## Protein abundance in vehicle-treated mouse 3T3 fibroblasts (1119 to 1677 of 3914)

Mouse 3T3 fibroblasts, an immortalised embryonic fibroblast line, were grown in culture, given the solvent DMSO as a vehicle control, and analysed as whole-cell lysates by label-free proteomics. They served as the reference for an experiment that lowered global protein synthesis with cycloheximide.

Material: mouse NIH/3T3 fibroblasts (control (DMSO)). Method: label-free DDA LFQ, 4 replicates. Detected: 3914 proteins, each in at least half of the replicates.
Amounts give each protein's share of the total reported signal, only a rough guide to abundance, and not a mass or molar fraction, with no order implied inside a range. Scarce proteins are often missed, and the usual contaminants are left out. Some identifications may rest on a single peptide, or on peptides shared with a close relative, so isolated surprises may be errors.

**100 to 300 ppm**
* Agps [Q8C0I1]
* Ahcyl1 [Q80SW1]
* Arhgdib [Q61599]
* Arl3 [Q9WUL7]
* Clasp1 [Q80TV8]
* Cobll1 [Q3UMF0]
* Csnk2a2 [O54833]
* Dnajc10 [Q9DC23]
* Fkbp2 [P45878]
* Hsd17b4 [P51660]
* Mars1 [Q68FL6]
* Mia3 [Q8BI84]
* Mycbp [Q9EQS3]
* Myo1e [E9Q634]
* Napa [Q9DB05]
* Nucb2 [P81117]
* Nup155 [Q99P88]
* Ppat [Q8CIH9]
* Rbm14 [Q8C2Q3]
* Scp2 [P32020]
* Snrpe [P62305]
* Tsfm [Q9CZR8]

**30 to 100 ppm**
* 4931406C07Rik [Q91V76]
* Abcd3 [P55096]
* Abi1 [Q8CBW3]
* Acadm [P45952]
* Acadsb [Q9DBL1]
* Acin1 [Q9JIX8]
* Acsl3 [Q9CZW4]
* Actr1a [P61164]
* Ada [P03958]
* Add3 [Q9QYB5]
* Adh7 [Q64437]
* Adprh [P54923]
* Adrm1 [Q9JKV1]
* Ago2/Ago1/Ago3/… [Q8CJG0]
* Aip [O08915]
* Ak3 [Q9WTP7]
* Ak4 [Q9WUR9]
* Akap9 [Q70FJ1]
* Akr1b8 [P45377]
* Aldh1l2/Aldh1l1 [Q8K009]
* Ankfy1 [Q810B6]
* Ankrd17 [Q99NH0]
* Ap1b1 [O35643]
* Ap1g1 [P22892]
* Ap1m1/Ap1m2 [P35585]
* Ap3b1/Ap3b2 [Q9Z1T1]
* Ap3d1 [O54774]
* Apip [Q9WVQ5]
* Aqp1 [Q02013]
* Arf6 [P62331]
* Arfgap3 [Q9D8S3]
* Arfip1 [G5E8V9]
* Arhgef1 [Q61210]
* Arhgef2 [Q60875]
* Arl1 [P61211]
* Arl2 [Q9D0J4]
* Arl6ip5 [Q8R5J9]
* Arl8b [Q9CQW2]
* Arpp19 [P56212]
* Asph [Q8BSY0]
* Atad1 [Q9D5T0]
* Atox1 [O08997]
* Atp13a1 [Q9EPE9]
* Atp5f1d [Q9D3D9]
* Atp5f1e [P56382]
* Atp5if1 [O35143]
* Atp5me [Q06185]
* Atp5mg [Q9CPQ8]
* Atp5pf [P97450]
* Atp6v1c1/Atp6v1c2 [Q9Z1G3]
* Bag2 [Q91YN9]
* Bcas2 [Q9D287]
* Bclaf1 [Q8K019]
* Birc6 [O88738]
* Blvra [Q9CY64]
* Bms1 [Q6PGF5]
* Bola2 [Q8BGS2]
* Brix1 [Q9DCA5]
* Bysl [O54825]
* Camk2d [Q6PHZ2]
* Capn1 [O35350]
* Carhsp1 [Q9CR86]
* Carm1 [Q9WVG6]
* Casp3 [P70677]
* Casp8 [O89110]
* Cavin3 [Q91VJ2]
* Cbx1 [P83917]
* Ccar1 [Q8CH18]
* Ccdc47 [Q9D024]
* Cd44 [P15379]
* Cdc42bpb/Arhgap25/Dmpk [Q7TT50]
* Cdh2/Cdh4 [P15116]
* Cdk6 [Q64261]
* Cdv3 [Q4VAA2]
* Celf2 [Q9Z0H4]
* Cfdp1 [O88271]
* Chchd2 [Q9D1L0]
* Chchd3 [Q9CRB9]
* Cherp [Q8CGZ0]
* Cisd1 [Q91WS0]
* Clns1a [Q61189]
* Clptm1 [Q8VBZ3]
* Clpx [Q9JHS4]
* Cltb [Q6IRU5]
* Cndp2 [Q9D1A2]
* Cnpy2 [Q9QXT0]
* Col3a1 [P08121]
* Col5a1/Col11a1 [O88207]
* Colec12 [Q8K4Q8]
* Commd3 [Q63829]
* Cops6 [O88545]
* Cops8 [Q8VBV7]
* Copz1 [P61924]
* Cox6c [Q9CPQ1]
* Cpped1 [Q8BFS6]
* Cpsf7 [Q8BTV2]
* Cpt2 [P52825]
* Cryab [P23927]
* Cstb [Q62426]
* Cstf2 [Q8BIQ5]
* Ctnnb1 [Q02248]
* Ctsa [P16675]
* Ctsl [P06797]
* Cul2 [Q9D4H8]
* Cul4b [A2A432]
* Cul5 [Q9D5V5]
* Cycs [P62897]
* Cyp20a1 [Q8BKE6]
* Dap3 [Q9ER88]
* Dclk1 [Q9JLM8]
* Ddx19a/Ddx25 [Q61655]
* Ddx23 [D3Z0M9]
* Ddx27 [Q921N6]
* Ddx46 [Q569Z5]
* Decr1 [Q9CQ62]
* Dek [Q7TNV0]
* Dhx36/Dhx57 [Q8VHK9]
* Dis3 [Q9CSH3]
* Dkc1 [Q9ESX5]
* Dnajb11 [Q99KV1]
* Dnajb4 [Q9D832]
* Dnajc13 [G3X922]
* Dnajc3 [Q91YW3]
* Dnajc7 [Q9QYI3]
* Dnajc8 [Q6NZB0]
* Dock7 [Q8R1A4]
* Drg1 [P32233]
* Drg2 [Q9QXB9]
* Dtymk [P97930]
* Dynll1 [P63168]
* Dynlrb1 [P62627]
* Ebna1bp2 [Q9D903]
* Echs1 [Q8BH95]
* Efhd2 [Q9D8Y0]
* Ehd4 [Q9EQP2]
* Eif2b2 [Q99LD9]
* Eif2b3 [B1AUN3]
* Elac2 [Q80Y81]
* Emc1 [Q8C7X2]
* Emsy [Q8BMB0]
* Eny2 [Q9JIX0]
* Epb41l3 [Q9WV92]
* Ergic1 [Q9DC16]
* Erlin2 [Q8BFZ9]
* Ermp1 [Q3UVK0]
* Esyt1 [Q3U7R1]
* Etfdh [Q921G7]
* Ethe1 [Q9DCM0]
* Fads2 [Q9Z0R9]
* Faf1 [P54731]
* Faf2 [Q3TDN2]
* Fam98b [Q80VD1]
* Fermt2 [Q8CIB5]
* Fgfr1/Fgfr3 [P16092]
* Flot2 [Q60634]
* Fmr1 [P35922]
* Galnt2/Galnt4 [Q6PB93]
* Gapvd1 [Q6PAR5]
* Gatd3 [Q9D172]
* Gcat [O88986]
* Gdi1 [P50396]
* Get3 [O54984]
* Gfus [P23591]
* Glb1 [P23780]
* Gm15091 [B1AZM2]
* Gmfb/Gmfg [Q9CQI3]
* Gna11 [P21278]
* Gnl3 [Q8CI11]
* Gns [Q8BFR4]
* Gorasp2 [Q99JX3]
* Gpx7 [Q99LJ6]
* Grb2 [Q60631]
* Grwd1 [Q810D6]
* Gstm5 [P48774]
* Gtf2i [Q9ESZ8]
* Gtpbp1 [O08582]
* H1-0 [P10922]
* H2-D1/H2-K1 [P01899]
* Hcfc1 [Q61191]
* Hdac1 [O09106]
* Heatr1 [G3X9B1]
* Heatr3 [Q8BQM4]
* Herc4 [Q6PAV2]
* Hexim1 [Q8R409]
* Hgs [Q99LI8]
* Hibch [Q8QZS1]
* Hmga1 [P17095]
* Hnrnph2 [P70333]
* Hnrnpul1 [Q8VDM6]
* Hook3 [Q8BUK6]
* Hp1bp3 [Q3TEA8]
* Hspa14 [Q99M31]
* Hspb8 [Q9JK92]
* Hypk [Q9CR41]
* Idh3g [P70404]
* Ifitm3 [Q9CQW9]
* Igbp1/Igbp1b [Q61249]
* Inf2 [Q0GNC1]
* Inpp1 [P49442]
* Ipo11 [Q8K2V6]
* Iqgap3 [F8VQ29]
* Itga5 [P11688]
* Itga6 [Q61739]
* Itgav [P43406]
* Itpa [Q9D892]
* Itsn2 [Q9Z0R6]
* Jpt1 [P97825]
* Jpt2 [Q6PGH2]
* Kif2a [P28740]
* Lamp2 [P17047]
* Larp4 [Q8BWW4]
* Lig1 [P37913]
* Lima1/Xirp2 [Q9ERG0]
* Lims1/Lims2 [Q99JW4]
* Lpp [Q8BFW7]
* Lrrc40 [Q9CRC8]
* Lrrc47 [Q505F5]
* Lsg1 [Q3UM18]
* Lsm2 [O35900]
* Lsm3 [P62311]
* Lsm4 [Q9QXA5]
* Lsm5 [P62322]
* Lsm8 [Q6ZWM4]
* Luc7l3 [Q5SUF2]
* Lxn [P70202]
* Lypla2 [Q9WTL7]
* M6pr [P24668]
* Macroh2a1 [Q9QZQ8]
* Mad2l1 [Q9Z1B5]
* Magoh/Magohb [P61327]
* Man2a1 [P27046]
* Maoa [Q64133]
* Map1a [Q9QYR6]
* Map1lc3b [Q9CQV6]
* Map2k2 [Q63932]
* Map6 [Q7TSJ2]
* Mapk14 [P47811]
* Mapk3 [Q63844]
* Memo1 [Q91VH6]
* Metap1 [Q8BP48]
* Metap2 [O08663]
* Mix23 [Q8R3Q6]
* Mlec [Q6ZQI3]
* Mlkl [Q9D2Y4]
* Mmut [P16332]
* Mob1a/Mob1b [Q921Y0]
* Mogs [Q80UM7]
* Mpp1 [P70290]
* Mpst [Q99J99]
* Mrpl39 [Q9JKF7]
* Mrto4 [Q9D0I8]
* Msh2 [P43247]
* Msh6 [P54276]
* Mtch2 [Q791V5]
* Mthfd2 [P18155]
* Mtrex [Q9CZU3]
* Mydgf [Q9CPT4]
* Myo1b [P46735]
* Naa10 [Q9QY36]
* Naa25 [Q8BWZ3]
* Nae1 [Q8VBW6]
* Naxe [Q8K4Z3]
* Ncapg [E9PWG6]
* Ncaph [Q8C156]
* Ncbp1 [Q3UYV9]
* Ncln [Q8VCM8]
* Ncstn [P57716]
* Ndufab1 [Q9CR21]
* Nedd4l [Q8CFI0]
* Nek7/Nek6 [Q9ES74]
* Nfu1 [Q9QZ23]
* Nhlrc2 [Q8BZW8]
* Nifk [Q91VE6]
* Nit2 [Q9JHW2]
* Nln [Q91YP2]
* Nmral1 [Q8K2T1]
* Nol10 [Q5RJG1]
* Nop14 [Q8R3N1]
* Nptn [P97300]
* Nsdhl [Q9R1J0]
* Nt5c3b [Q3UFY7]
* Nudcd1 [Q6PIP5]
* Nudcd3 [Q8R1N4]
* Nufip2 [Q5F2E7]
* Nup205 [A0A0J9YUD5]
* Nup37 [Q9CWU9]
* Nup50 [Q9JIH2]
* Nup62 [Q63850]
* Nup98 [Q6PFD9]
* Nxf1 [Q99JX7]
* Oga [Q9EQQ9]
* Ogdhl [B2RXT3]
* Ogfr [Q99PG2]
* Ogt [Q8CGY8]
* Oxr1 [Q4KMM3]
* Oxsr1 [Q6P9R2]
* P3h1 [Q3V1T4]
* Pabpn1/Pabpn1l [Q8CCS6]
* Pafah1b3 [Q61205]
* Pakap [O54931]
* Parp3 [Q3ULW8]
* Parva [Q9EPC1]
* Pbdc1 [Q9D0B6]
* Pc [Q05920]
* Pcnt [P48725]
* Pcolce [Q61398]
* Pcyox1 [Q9CQF9]
* Pdap1 [Q3UHX2]
* Pdcd4 [Q61823]
* Pdcd5 [P56812]
* Pdcd6 [P12815]
* Pdcl3 [Q8BVF2]
* Pdia5 [Q921X9]
* Pdxdc1 [Q99K01]
* Pdxk [Q8K183]
* Pepd [Q11136]
* Pfdn1 [Q9CWM4]
* Pfdn2 [O70591]
* Pfdn5 [Q9WU28]
* Pfdn6 [Q03958]
* Pfkp [Q9WUA3]
* Pgp [Q8CHP8]
* Picalm [Q7M6Y3]
* Pigs [Q6PD26]
* Pin1 [Q9QUR7]
* Plcb3 [P51432]
* Plcd1 [Q8R3B1]
* Plod2 [Q9R0B9]
* Plrg1 [Q922V4]
* Pmpca [Q9DC61]
* Pnn [O35691]
* Pola1 [P33609]
* Polr2b [Q8CFI7]
* Ppa2 [Q91VM9]
* Ppic [P30412]
* Ppp1cb [P62141]
* Ppp2r2a/Ppp2r2b/Ppp2r2c [Q6P1F6]
* Ppp4r2 [Q0VGB7]
* Ppp6r3 [Q922D4]
* Prkacb [P68181]
* Prkar1a/Prkar1b [Q9DBC7]
* Prkar2b [P31324]
* Prkca/Prkcb/Prkcg [P20444]
* Prmt5 [Q8CIG8]
* Prpf3 [Q922U1]
* Prpf31 [Q8CCF0]
* Prpf4 [Q9DAW6]
* Prpf40a [Q9R1C7]
* Prpf6 [Q91YR7]
* Psme4 [Q5SSW2]
* Ptbp3 [Q8BHD7]
* Ptges2 [Q8BWM0]
* Ptgfrn [Q9WV91]
* Ptgs1 [P22437]
* Ptk2 [P34152]
* Ptpa [P58389]
* Ptpn11 [P35235]
* Ptpn23 [Q6PB44]
* Ptrh2 [Q8R2Y8]
* Pum3 [Q8BKS9]
* Pus7 [Q91VU7]
* Qdpr [Q8BVI4]
* Rab21 [P35282]
* Rab34 [Q64008]
* Rab5a [Q9CQD1]
* Rab8a [P55258]
* Rab9a [Q9R0M6]
* Ralb [Q9JIW9]
* Ralbp1 [Q62172]
* Rap1a/Rab3d [P62835]
* Rbm12 [Q8R4X3]
* Rbm25 [B2RY56]
* Rbm28 [Q8CGC6]
* Rcn2 [Q8BP92]
* Rcn3 [Q8BH97]
* Rexo2 [Q9D8S4]
* Rfc1 [P35601]
* Rfc4 [Q99J62]
* Rnpep [Q8VCT3]
* Rpa3 [Q9CQ71]
* Rpl22l1 [Q9D7S7]
* Rpl37a [P61514]
* Rprd1b [Q9CSU0]
* Rps6ka4 [Q9Z2B9]
* Rragc/Rragd [Q99K70]
* Rras2 [P62071]
* Rsu1 [Q01730]
* S100a13 [P97352]
* Sacm1l [Q9EP69]
* Sacs [Q9JLC8]
* Samhd1 [Q60710]
* Samm50 [Q8BGH2]
* Sap18 [O55128]
* Sart1 [Q9Z315]
* Sart3 [Q9JLI8]
* Sbds [P70122]
* Scfd1 [Q8BRF7]
* Scyl1 [Q9EQC5]
* Sec11a [Q9R0P6]
* Sec22b [O08547]
* Sec23ip [Q6NZC7]
* Sec24b [Q80ZX0]
* Sec24c [G3X972]
* Sec61a1 [P61620]
* Sec61b [Q9CQS8]
* Sec61g [P60060]
* Sec62 [Q8BU14]
* Sec63 [Q8VHE0]
* Sephs1 [Q8BH69]
* Septin5 [Q9Z2Q6]
* Serpinb1a/Serpinb1b/Serpinb1c [Q9D154]
* Sf3b4 [Q8QZY9]
* Sf3b6 [P59708]
* Sfr1 [Q8BP27]
* Sfxn3 [Q91V61]
* Sh3bgrl3 [Q91VW3]
* Sh3glb1 [Q9JK48]
* Shmt1 [P50431]
* Skic8 [Q9ERF3]
* Slc12a2 [P55012]
* Slc16a1 [P53986]
* Slc25a10 [Q9QZD8]
* Slc25a13 [Q9QXX4]
* Slc2a1 [P17809]
* Slfn9/Slfn8 [B1ARD6]
* Smchd1 [Q6P5D8]
* Smu1 [Q3UKJ7]
* Snrnp40 [Q6PE01]
* Snrnp70 [Q62376]
* Snrpb2 [Q9CQI7]
* Snrpd1 [P62315]
* Snrpg [P62309]
* Snw1 [Q9CSN1]
* Snx1/Ccdc183 [Q9WV80]
* Snx12 [O70493]
* Snx3 [O70492]
* Snx5 [Q9D8U8]
* Snx6 [Q6P8X1]
* Sod2 [P09671]
* Son [Q9QX47]
* Spag9 [Q58A65]
* Spart [Q8R1X6]
* Spcs1 [Q9D958]
* Specc1 [Q5SXY1]
* Sqstm1 [Q64337]
* Srpk1 [O70551]
* Srrm2 [Q8BTI8]
* Srsf5 [O35326]
* Ssbp1 [Q9CYR0]
* Stam [P70297]
* Stat3 [P42227]
* Stau1 [Q9Z108]
* Stk24/Stk26/Stk25 [Q99KH8]
* Stoml2 [Q99JB2]
* Strn3 [Q9ERG2]
* Stxbp1 [O08599]
* Sub1 [P11031]
* Suclg1 [Q9WUM5]
* Sumo1 [P63166]
* Supt5h [O55201]
* Supt6h/Cep290 [Q62383]
* Swi5 [Q8K3D3]
* Tbl1x [Q9QXE7]
* Tbl3 [Q8C4J7]
* Tcerg1 [Q8CGF7]
* Tecr [Q9CY27]
* Tes [P47226]
* Thop1 [Q8C1A5]
* Thrap3 [Q569Z6]
* Thumpd1 [Q99J36]
* Timm13 [P62075]
* Timm50 [Q9D880]
* Timm8a1/Timm8a2 [Q9WVA2]
* Tiprl [Q8BH58]
* Tjp1 [P39447]
* Tjp2 [Q9Z0U1]
* Tm9sf3 [Q9ET30]
* Tm9sf4 [Q8BH24]
* Tmed7 [E9Q7G1]
* Tmem109 [Q3UBX0]
* Tmlhe [Q91ZE0]
* Tmtc3 [Q8BRH0]
* Tnpo3/Fanci [Q6P2B1]
* Tns3 [Q5SSZ5]
* Tomm22 [Q9CPQ3]
* Tomm34 [Q9CYG7]
* Tomm40 [Q9QYA2]
* Top2b [Q64511]
* Tor1aip1 [Q921T2]
* Trappc3 [O55013]
* Triobp [Q99KW3]
* Trmt112 [Q9DCG9]
* Trmt2a [Q8BNV1]
* Trmt61a [Q80XC2]
* Trnt1 [Q8K1J6]
* Tsr1 [Q5SWD9]
* Twf2 [Q9Z0P5]
* Txlna [Q6PAM1]
* Txn2 [P97493]
* U2af1/U2af1l4 [Q9D883]
* Uap1 [Q91YN5]
* Uba3 [Q8C878]
* Ubap2 [Q91VX2]
* Ube2m [P61082]
* Ube4b [Q9ES00]
* Ubl4a [P21126]
* Ubr2 [Q6WKZ8]
* Ubxn1 [Q922Y1]
* Ubxn4 [Q8VCH8]
* Uchl3/Uchl4 [Q9JKB1]
* Ufd1 [P70362]
* Ufl1 [Q8CCJ3]
* Uqcrb [Q9D855]
* Uqcrfs1 [Q9CR68]
* Usp4/Usp11 [P35123]
* Usp47 [Q8BY87]
* Usp9x [P70398]
* Utrn [E9Q6R7]
* Vamp3/Vamp2/Vamp1 [P63024]
* Vbp1 [P61759]
* Vdac3 [Q60931]
* Vps26a [P40336]
* Vps26b [Q8C0E2]
* Vps29 [Q9QZ88]
* Vwa5a [Q99KC8]
* Washc2 [Q6PGL7]
* Wnk1 [P83741]
* Xpo5 [Q924C1]
* Yars2 [Q8BYL4]
* Ykt6 [Q9CQW1]
* Yme1l1 [O88967]
* Zc3h15 [Q3TIV5]
* Znf207 [Q9JMD0]
* Znrd2 [P56873]
* Zpr1 [Q62384]
* Zw10 [O54692]
* Zyx [Q62523]